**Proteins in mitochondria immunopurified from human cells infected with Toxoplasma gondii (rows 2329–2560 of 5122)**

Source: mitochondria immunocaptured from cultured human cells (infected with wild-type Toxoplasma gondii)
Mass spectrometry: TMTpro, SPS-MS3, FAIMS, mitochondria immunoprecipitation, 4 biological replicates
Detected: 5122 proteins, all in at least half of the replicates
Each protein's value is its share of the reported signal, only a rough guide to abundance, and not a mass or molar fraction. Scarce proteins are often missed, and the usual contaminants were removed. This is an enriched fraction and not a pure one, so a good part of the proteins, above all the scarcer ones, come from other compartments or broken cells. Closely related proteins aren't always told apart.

IDE (Insulin-degrading enzyme) from Homo sapiens  32 ppm
USP37 (Ubiquitin carboxyl-terminal hydrolase 37) from Homo sapiens  32 ppm
CERS2 (Ceramide synthase 2) from Homo sapiens  32 ppm
DDX50 (ATP-dependent RNA helicase DDX50) from Homo sapiens  32 ppm
TGGT1_230160 (RRM domain-containing protein) from Toxoplasma gondii  32 ppm
HOXC11 (Homeobox protein Hox-C11) from Homo sapiens  32 ppm
TGGT1_205250 (Rhoptry protein ROP18) from Toxoplasma gondii  32 ppm
RPAP3 (RNA polymerase II-associated protein 3) from Homo sapiens  32 ppm
TGGT1_279420 (Tsp1 domain TSP12 (Precursor),related protein) from Toxoplasma gondii  32 ppm
AIMP1 (Aminoacyl tRNA synthase complex-interacting multifunctional protein 1) from Homo sapiens  32 ppm
BPHL (Serine hydrolase BPHL) from Homo sapiens  32 ppm
MEAF6 (Chromatin modification-related protein MEAF6) from Homo sapiens  32 ppm
TPD52 (Tumor protein D52) from Homo sapiens  32 ppm
PCYOX1 (Prenylcysteine oxidase 1) from Homo sapiens  32 ppm
HEXIM1 (Protein HEXIM1) from Homo sapiens  32 ppm
CLCC1 (Chloride channel CLIC-like protein 1) from Homo sapiens  32 ppm
ZFP64 (Zinc finger protein 64) from Homo sapiens  32 ppm
AFG1L (AFG1-like ATPase) from Homo sapiens  32 ppm
TGGT1_311410 (Putative M phase phosphoprotein MPP10) from Toxoplasma gondii  32 ppm
ABRAXAS1 (BRCA1-A complex subunit Abraxas 1) from Homo sapiens  32 ppm
KMT2A (Histone-lysine N-methyltransferase 2A) from Homo sapiens  32 ppm
ASF1B (Histone chaperone ASF1B) from Homo sapiens  32 ppm
SMG1 (Serine/threonine-protein kinase SMG1) from Homo sapiens  32 ppm
TGGT1_219540 (Alanine--tRNA ligase) from Toxoplasma gondii  31 ppm
YBEY (Endoribonuclease YbeY) from Homo sapiens  31 ppm
RRP12 (RRP12-like protein) from Homo sapiens  31 ppm
GPX4 (Phospholipid hydroperoxide glutathione peroxidase GPX4) from Homo sapiens  31 ppm
SNTB2 (Beta-2-syntrophin) from Homo sapiens  31 ppm
PLA2G4A (Cytosolic phospholipase A2) from Homo sapiens  31 ppm
EFHD2 (EF-hand domain-containing protein D2) from Homo sapiens  31 ppm
TMEM134 (Transmembrane protein 134) from Homo sapiens  31 ppm
TRIM32 (E3 ubiquitin-protein ligase TRIM32) from Homo sapiens  31 ppm
TGGT1_234610 (WD-40 repeat protein) from Toxoplasma gondii  31 ppm
DGUOK (Deoxyguanosine kinase, mitochondrial) from Homo sapiens  31 ppm
UFD1 (Ubiquitin recognition factor in ER-associated degradation protein 1) from Homo sapiens  31 ppm
ATP2C1 (Calcium-transporting ATPase type 2C member 1) from Homo sapiens  31 ppm
GOLGA4 (Golgin subfamily A member 4) from Homo sapiens  31 ppm
BOLA3 (BolA-like protein 3) from Homo sapiens  31 ppm
NRAS (GTPase NRas) from Homo sapiens  31 ppm
TGGT1_292130 (Ribosomal protein RPL13A) from Toxoplasma gondii  31 ppm
LSM8 (U6 snRNA-associated Sm-like protein LSm8) from Homo sapiens  31 ppm
COASY (Bifunctional coenzyme A synthase) from Homo sapiens  31 ppm
NOTCH2 (Neurogenic locus notch homolog protein 2) from Homo sapiens  31 ppm
TGGT1_305750 (Nucleolar GTP-binding protein 2) from Toxoplasma gondii  31 ppm
CCDC85B (Coiled-coil domain-containing protein 85B) from Homo sapiens  31 ppm
BCL2L1 (Bcl-2-like protein 1) from Homo sapiens  30 ppm
TGGT1_253990 (Uncharacterized protein) from Toxoplasma gondii  30 ppm
TGGT1_267060 (Ribosomal protein RPL14) from Toxoplasma gondii  30 ppm
MRPL36 (Large ribosomal subunit protein bL36m) from Homo sapiens  30 ppm
NAXD (ATP-dependent (S)-NAD(P)H-hydrate dehydratase) from Homo sapiens  30 ppm
TGGT1_206610 (Dihydrolipoamide acetyltransferase component of pyruvate dehydrogenase complex) from Toxoplasma gondii  30 ppm
SNRPB2 (U2 small nuclear ribonucleoprotein B'') from Homo sapiens  30 ppm
TGGT1_320180 (SAG-related sequence SRS16C) from Toxoplasma gondii  30 ppm
SMC4 (Structural maintenance of chromosomes protein 4) from Homo sapiens  30 ppm
PDK3 ([Pyruvate dehydrogenase (acetyl-transferring)] kinase isozyme 3, mitochondrial) from Homo sapiens  30 ppm
USP24 (Ubiquitin carboxyl-terminal hydrolase 24) from Homo sapiens  30 ppm
MGAT1 (Alpha-1,3-mannosyl-glycoprotein 2-beta-N-acetylglucosaminyltransferase) from Homo sapiens  30 ppm
TGGT1_247440 (Transmembrane protein) from Toxoplasma gondii  30 ppm
TGGT1_231960 (Putative omega secalin) from Toxoplasma gondii  30 ppm
P3H3 (Prolyl 3-hydroxylase 3) from Homo sapiens  30 ppm
NPEPPS (Puromycin-sensitive aminopeptidase) from Homo sapiens  30 ppm
KLF10 (Krueppel-like factor 10) from Homo sapiens  30 ppm
TGGT1_218940 (Uncharacterized protein) from Toxoplasma gondii  30 ppm
AHCY (Adenosylhomocysteinase) from Homo sapiens  30 ppm
FUBP1 (Far upstream element-binding protein 1) from Homo sapiens  30 ppm
ASF1A (Histone chaperone ASF1A) from Homo sapiens  30 ppm
EDC4 (Enhancer of mRNA-decapping protein 4) from Homo sapiens  30 ppm
TRAM1 (Translocating chain-associated membrane protein 1) from Homo sapiens  30 ppm
TGGT1_313495 (Uncharacterized protein) from Toxoplasma gondii  30 ppm
TCEANC2 (Transcription elongation factor A N-terminal and central domain-containing protein 2) from Homo sapiens  30 ppm
SYNM (Synemin) from Homo sapiens  30 ppm
PDCD11 (Protein RRP5 homolog) from Homo sapiens  30 ppm
PDE3B (cGMP-inhibited 3',5'-cyclic phosphodiesterase 3B) from Homo sapiens  30 ppm
NCEH1 (Neutral cholesterol ester hydrolase 1) from Homo sapiens  30 ppm
SLC16A1 (Monocarboxylate transporter 1) from Homo sapiens  30 ppm
DDX6 (Probable ATP-dependent RNA helicase DDX6) from Homo sapiens  29 ppm
SP110 (Sp110 nuclear body protein) from Homo sapiens  29 ppm
TGGT1_246560 (V-type proton ATPase subunit G) from Toxoplasma gondii  29 ppm
FLYWCH2 (FLYWCH family member 2) from Homo sapiens  29 ppm
GALNT7 (N-acetylgalactosaminyltransferase 7) from Homo sapiens  29 ppm
PRKRA (Interferon-inducible double-stranded RNA-dependent protein kinase activator A) from Homo sapiens  29 ppm
PRPF4 (U4/U6 small nuclear ribonucleoprotein Prp4) from Homo sapiens  29 ppm
TDRD3 (Tudor domain-containing protein 3) from Homo sapiens  29 ppm
TGGT1_258060 (Putative myosin heavy chain) from Toxoplasma gondii  29 ppm
TGGT1_281610 (Uncharacterized protein) from Toxoplasma gondii  29 ppm
USO1 (General vesicular transport factor p115) from Homo sapiens  29 ppm
ZGPAT (Zinc finger CCCH-type with G patch domain-containing protein) from Homo sapiens  29 ppm
NKTR (NK-tumor recognition protein) from Homo sapiens  29 ppm
OSBPL3 (Oxysterol-binding protein-related protein 3) from Homo sapiens  29 ppm
SPEN (Msx2-interacting protein) from Homo sapiens  29 ppm
LARS1 (Leucine--tRNA ligase, cytoplasmic) from Homo sapiens  29 ppm
TGGT1_216720 (Transmembrane protein) from Toxoplasma gondii  29 ppm
CAPZB (F-actin-capping protein subunit beta) from Homo sapiens  29 ppm
ZNF146 (Zinc finger protein OZF) from Homo sapiens  29 ppm
SEC23A (Protein transport protein Sec23A) from Homo sapiens  29 ppm
TATDN3 (Deoxyribonuclease TATDN3) from Homo sapiens  29 ppm
DYNLL1/DYNLL2 (Dynein light chain 1, cytoplasmic) from Homo sapiens  29 ppm
BPNT1 (3'(2'),5'-bisphosphate nucleotidase 1) from Homo sapiens  29 ppm
CWC15 (Spliceosome-associated protein CWC15 homolog) from Homo sapiens  29 ppm
SLC2A3/SLC2A14 (Solute carrier family 2, facilitated glucose transporter member 3) from Homo sapiens  29 ppm
AGO2 (Protein argonaute-2) from Homo sapiens  29 ppm
GUF1 (Translation factor GUF1, mitochondrial) from Homo sapiens  28 ppm
TGGT1_312050 (Putative small GTPase Rab2) from Toxoplasma gondii  28 ppm
BNIP3L (BCL2/adenovirus E1B 19 kDa protein-interacting protein 3-like) from Homo sapiens  28 ppm
TGGT1_321500 (RNA recognition motif-containing protein) from Toxoplasma gondii  28 ppm
CETN3 (Centrin-3) from Homo sapiens  28 ppm
ZC3H11A (Zinc finger CCCH domain-containing protein 11A) from Homo sapiens  28 ppm
USP10 (Ubiquitin carboxyl-terminal hydrolase 10) from Homo sapiens  28 ppm
TGGT1_305290 (Putative vacuolar atp synthase subunit e) from Toxoplasma gondii  28 ppm
PPIL2 (RING-type E3 ubiquitin-protein ligase PPIL2) from Homo sapiens  28 ppm
FTH1 (Ferritin heavy chain) from Homo sapiens  28 ppm
EEF1B2 (Elongation factor 1-beta) from Homo sapiens  28 ppm
TGGT1_297810 (Uncharacterized protein) from Toxoplasma gondii  28 ppm
SNRPG/SNRPGP15 (Small nuclear ribonucleoprotein G) from Homo sapiens  28 ppm
CMPK1 (UMP-CMP kinase) from Homo sapiens  28 ppm
RFLNB (Refilin-B) from Homo sapiens  28 ppm
TGGT1_261570 (60S ribosomal protein L7a) from Toxoplasma gondii  28 ppm
TAF9B (Transcription initiation factor TFIID subunit 9B) from Homo sapiens  28 ppm
RHOA (Transforming protein RhoA) from Homo sapiens  28 ppm
FBN2 (Fibrillin-2) from Homo sapiens  28 ppm
CCNB1 (G2/mitotic-specific cyclin-B1) from Homo sapiens  28 ppm
SEPTIN7 (Septin-7) from Homo sapiens  28 ppm
TGGT1_254490 (Sel1 repeat-containing protein) from Toxoplasma gondii  28 ppm
MED17 (Mediator of RNA polymerase II transcription subunit 17) from Homo sapiens  28 ppm
TGGT1_223040 (Uncharacterized protein) from Toxoplasma gondii  28 ppm
FUS (RNA-binding protein FUS) from Homo sapiens  28 ppm
NPTX1 (Neuronal pentraxin-1) from Homo sapiens  28 ppm
TGGT1_311470 (Rhoptry neck protein RON5) from Toxoplasma gondii  28 ppm
TGGT1_279390 (Putative proliferation-associated protein 2G4) from Toxoplasma gondii  28 ppm
PHC3 (Polyhomeotic-like protein 3) from Homo sapiens  28 ppm
CBR1 (Carbonyl reductase [NADPH] 1) from Homo sapiens  28 ppm
STT3A (Dolichyl-diphosphooligosaccharide--protein glycosyltransferase subunit STT3A) from Homo sapiens  28 ppm
TGGT1_201130 (Rhoptry kinase family protein ROP33) from Toxoplasma gondii  28 ppm
TGGT1_273595 (Uncharacterized protein) from Toxoplasma gondii  28 ppm
TGGT1_316900 (Sas10 C-terminal domain-containing protein) from Toxoplasma gondii  28 ppm
PALM2AKAP2 (PALM2-AKAP2 fusion protein) from Homo sapiens  28 ppm
SMNDC1 (Survival of motor neuron-related-splicing factor 30) from Homo sapiens  27 ppm
TGGT1_306390 (Uncharacterized protein) from Toxoplasma gondii  27 ppm
EZH2 (Histone-lysine N-methyltransferase EZH2) from Homo sapiens  27 ppm
TCP1 (T-complex protein 1 subunit alpha) from Homo sapiens  27 ppm
KDM1A (Lysine-specific histone demethylase 1A) from Homo sapiens  27 ppm
NEXN (Nexilin) from Homo sapiens  27 ppm
PRMT5 (Protein arginine N-methyltransferase 5) from Homo sapiens  27 ppm
MTERF4 (Transcription termination factor 4, mitochondrial) from Homo sapiens  27 ppm
FABP5 (Fatty acid-binding protein 5) from Homo sapiens  27 ppm
MCRS1 (Microspherule protein 1) from Homo sapiens  27 ppm
TGGT1_222170 (Dense-granule antigen DG32) from Toxoplasma gondii  27 ppm
FAM3A (Protein FAM3A) from Homo sapiens  27 ppm
TJP1 (Tight junction protein 1) from Homo sapiens  27 ppm
TGGT1_290710 (Uncharacterized protein) from Toxoplasma gondii  27 ppm
IMPDH2 (Inosine-5'-monophosphate dehydrogenase 2) from Homo sapiens  27 ppm
TGGT1_268200 (RNA recognition motif-containing protein) from Toxoplasma gondii  27 ppm
MTRF1 (Peptide chain release factor 1, mitochondrial) from Homo sapiens  27 ppm
MAP3K20 (Mitogen-activated protein kinase kinase kinase 20) from Homo sapiens  27 ppm
ICAM1 (Intercellular adhesion molecule 1) from Homo sapiens  27 ppm
LRCH4 (Leucine-rich repeat and calponin homology domain-containing protein 4) from Homo sapiens  27 ppm
NAPA (Alpha-soluble NSF attachment protein) from Homo sapiens  27 ppm
CDC42EP1 (Cdc42 effector protein 1) from Homo sapiens  27 ppm
ATOX1 (Copper transport protein ATOX1) from Homo sapiens  27 ppm
SDC4 (Syndecan-4) from Homo sapiens  26 ppm
HOMER3 (Homer protein homolog 3) from Homo sapiens  26 ppm
VRK2 (Serine/threonine-protein kinase VRK2) from Homo sapiens  26 ppm
SRRT (Serrate RNA effector molecule homolog) from Homo sapiens  26 ppm
PHF20 (PHD finger protein 20) from Homo sapiens  26 ppm
SIPA1L3 (Signal-induced proliferation-associated 1-like protein 3) from Homo sapiens  26 ppm
GOLM2 (Protein GOLM2) from Homo sapiens  26 ppm
PEBP1 (Phosphatidylethanolamine-binding protein 1) from Homo sapiens  26 ppm
LIG3 (DNA ligase 3) from Homo sapiens  26 ppm
TGGT1_267775 (RAP domain-containing protein) from Toxoplasma gondii  26 ppm
OSBPL8 (Oxysterol-binding protein-related protein 8) from Homo sapiens  26 ppm
TGGT1_288500 (FAD Malate-dehydrogenase (MDH-FAD)) from Toxoplasma gondii  26 ppm
ITGA3 (Integrin alpha-3) from Homo sapiens  26 ppm
MACO1 (Macoilin) from Homo sapiens  26 ppm
ATP6V1D (V-type proton ATPase subunit D) from Homo sapiens  26 ppm
DNM1L (Dynamin-1-like protein) from Homo sapiens  26 ppm
TGGT1_309600 (Uncharacterized protein) from Toxoplasma gondii  26 ppm
ACAD8 (Isobutyryl-CoA dehydrogenase, mitochondrial) from Homo sapiens  26 ppm
MPHOSPH9 (M-phase phosphoprotein 9) from Homo sapiens  26 ppm
POLR2I (DNA-directed RNA polymerase II subunit RPB9) from Homo sapiens  26 ppm
UCP2 (Dicarboxylate carrier SLC25A8) from Homo sapiens  26 ppm
TGGT1_226072 (Ser/Thr phosphatase family protein) from Toxoplasma gondii  26 ppm
SAP130 (Histone deacetylase complex subunit SAP130) from Homo sapiens  26 ppm
KIF20A (Kinesin-like protein KIF20A) from Homo sapiens  26 ppm
TRAIP (E3 ubiquitin-protein ligase TRAIP) from Homo sapiens  26 ppm
TGGT1_318410 (Putative TCP-1 chaperonin) from Toxoplasma gondii  26 ppm
ERMP1 (Endoplasmic reticulum metallopeptidase 1) from Homo sapiens  26 ppm
SPART (Spartin) from Homo sapiens  26 ppm
TSR2 (Pre-rRNA-processing protein TSR2 homolog) from Homo sapiens  26 ppm
TGGT1_226250 (RNA helicase) from Toxoplasma gondii  25 ppm
TM9SF3 (Transmembrane 9 superfamily member 3) from Homo sapiens  25 ppm
PURA (Transcriptional activator protein Pur-alpha) from Homo sapiens  25 ppm
HOXC5 (Homeobox protein Hox-C5) from Homo sapiens  25 ppm
MLEC (Malectin) from Homo sapiens  25 ppm
NUDT21 (Cleavage and polyadenylation specificity factor subunit 5) from Homo sapiens  25 ppm
MTHFD1 (C-1-tetrahydrofolate synthase, cytoplasmic) from Homo sapiens  25 ppm
TGGT1_230705 (Transmembrane protein) from Toxoplasma gondii  25 ppm
SEC31A (Protein transport protein Sec31A) from Homo sapiens  25 ppm
SYDE1 (Rho GTPase-activating protein SYDE1) from Homo sapiens  25 ppm
TGGT1_216880 (Guanine nucleotide-binding protein) from Toxoplasma gondii  25 ppm
TGGT1_310750 (Emp24/gp25L/p24 family protein) from Toxoplasma gondii  25 ppm
PEX6 (Peroxisomal ATPase PEX6) from Homo sapiens  25 ppm
KIF18A (Kinesin-like protein KIF18A) from Homo sapiens  25 ppm
TGGT1_312600 (Heat shock protein HSP21) from Toxoplasma gondii  25 ppm
HEATR1 (HEAT repeat-containing protein 1) from Homo sapiens  25 ppm
POC1A (POC1 centriolar protein homolog A) from Homo sapiens  25 ppm
KIAA0586 (Protein TALPID3) from Homo sapiens  25 ppm
SLC39A10 (Zinc transporter ZIP10) from Homo sapiens  25 ppm
BBX (HMG box transcription factor BBX) from Homo sapiens  25 ppm
EMC1 (ER membrane protein complex subunit 1) from Homo sapiens  25 ppm
BAIAP2 (BAR/IMD domain-containing adapter protein 2) from Homo sapiens  25 ppm
CENPE (Centromere-associated protein E) from Homo sapiens  25 ppm
TGGT1_321620 (Dynamin-related protein DRPB) from Toxoplasma gondii  25 ppm
EFNA1 (Ephrin-A1) from Homo sapiens  25 ppm
SLC39A6 (Zinc transporter ZIP6) from Homo sapiens  25 ppm
TMEM160 (Transmembrane protein 160) from Homo sapiens  25 ppm
SNCA/SNCB (Alpha-synuclein) from Homo sapiens  25 ppm
IFT20 (Intraflagellar transport protein 20 homolog) from Homo sapiens  25 ppm
GOLGA1 (Golgin subfamily A member 1) from Homo sapiens  25 ppm
SUMO1 (Small ubiquitin-related modifier 1) from Homo sapiens  25 ppm
ZC3H18 (Zinc finger CCCH domain-containing protein 18) from Homo sapiens  25 ppm
SVIP (Small VCP/p97-interacting protein) from Homo sapiens  25 ppm
TGGT1_233500 (Triosephosphate isomerase) from Toxoplasma gondii  25 ppm
TGGT1_232440 (Brf1p family coiled coil protein) from Toxoplasma gondii  25 ppm
TGGT1_306890 (Uncharacterized protein) from Toxoplasma gondii  25 ppm
ARHGAP23 (Rho GTPase-activating protein 23) from Homo sapiens  25 ppm
MED26 (Mediator of RNA polymerase II transcription subunit 26) from Homo sapiens  25 ppm
TGGT1_282170 (CRAL/TRIO domain protein) from Toxoplasma gondii  25 ppm
TGGT1_273520 (Eukaryotic translation initiation factor 3 subunit E) from Toxoplasma gondii  25 ppm
FAM20B (Glycosaminoglycan xylosylkinase) from Homo sapiens  25 ppm
TGGT1_213900 (Regulator of chromosome condensation RCC1) from Toxoplasma gondii  24 ppm
NUMB (Protein numb homolog) from Homo sapiens  24 ppm
GON4L (GON-4-like protein) from Homo sapiens  24 ppm